**PYM homolog 1, exon junction complex associated factor (PYM1) in Macaca fascicularis [G7PIF7]**

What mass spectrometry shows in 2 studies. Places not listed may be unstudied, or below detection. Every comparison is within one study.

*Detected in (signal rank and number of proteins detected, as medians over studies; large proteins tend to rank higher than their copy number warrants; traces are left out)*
- cerebral cortex [no. 2200 of 5300 (1 study)]
- spinal cord [no. 2600 of 5200 (1 study)]

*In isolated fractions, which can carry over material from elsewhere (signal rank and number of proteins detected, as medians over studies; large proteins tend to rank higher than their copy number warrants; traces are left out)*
- cerebral cortex, synaptosomes [no. 2300 of 7900 (1 study)]